**PPM1M, Protein phosphatase 1M, Homo sapiens [Q96MI6]**

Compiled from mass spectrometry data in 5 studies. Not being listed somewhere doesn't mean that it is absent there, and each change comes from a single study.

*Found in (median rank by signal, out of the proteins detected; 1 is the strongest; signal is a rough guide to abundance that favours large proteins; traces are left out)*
- iPSC-derived macrophages: rank 4100 of 9100 (1 study)
- colorectal tumor: rank 6000 of 10000 (1 study)

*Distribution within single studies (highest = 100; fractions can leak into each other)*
- DND-41 cells 100, TALL-104 cells 96, MOLT-17 cells 84, MOLT-3 cells 82, down to COG-LL-319h cells 20

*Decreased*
- iPSC 201B7 vs parental dermal fibroblasts, in human induced pluripotent stem cells 201B7 vs human dermal fibroblasts HDF1388 in culture: quantified only in Fibroblasts (n=3)
- large cell neuroendocrine carcinoma vs adenocarcinoma, in early-stage non-small cell lung cancer tumours: 1.3× (n=10)